Title: Gallus gallus PBX1A (PBX homeobox 1) [Q9IB15]

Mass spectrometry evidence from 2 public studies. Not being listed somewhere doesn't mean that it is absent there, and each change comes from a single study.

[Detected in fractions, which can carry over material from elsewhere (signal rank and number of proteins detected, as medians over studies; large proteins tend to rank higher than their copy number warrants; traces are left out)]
DT40 cells, chromatin [rank 660 of 4200 (1 study)]

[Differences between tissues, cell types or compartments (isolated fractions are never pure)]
migrasomes (collagen) vs cell body — Gallus gallus embryo cells — 1.5× lower (n=3)
migrasomes (trypsin) vs cell body — Gallus gallus embryo cells — 1.6× lower (n=2)